Title: histidine--tRNA ligase (HARS1), Macaca fascicularis

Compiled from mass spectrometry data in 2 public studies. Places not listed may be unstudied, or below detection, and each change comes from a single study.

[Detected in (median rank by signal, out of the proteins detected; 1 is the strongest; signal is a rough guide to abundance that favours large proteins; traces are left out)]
  spinal cord [#920 of 5200 (1 study)]
  cerebral cortex [#1700 of 5300 (1 study)]

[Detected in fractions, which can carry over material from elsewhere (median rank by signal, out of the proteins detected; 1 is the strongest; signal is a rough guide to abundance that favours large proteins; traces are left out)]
  cerebral cortex, synaptosomes [#2400 of 7900 (1 study)]